# BT_2820, SusC homolog, Bacteroides thetaiotaomicron [Q8A3Y4]

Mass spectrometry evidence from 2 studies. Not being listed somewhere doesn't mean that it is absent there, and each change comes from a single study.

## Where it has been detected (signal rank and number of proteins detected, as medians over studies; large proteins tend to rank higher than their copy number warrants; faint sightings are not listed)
  cultured cells — rank 1200 of 2200 (1 study)

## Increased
  mucin vs glucose as sole carbon source — Bacteroides thetaiotaomicron VPI-5482 cultures in minimal medium — quantified only in Mucin (n=3)

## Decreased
  BT1221 (G6PDH) deletion vs wild type — whole cells of Bacteroides thetaiotaomicron VPI-5482 — quantified only in wild type (n=6)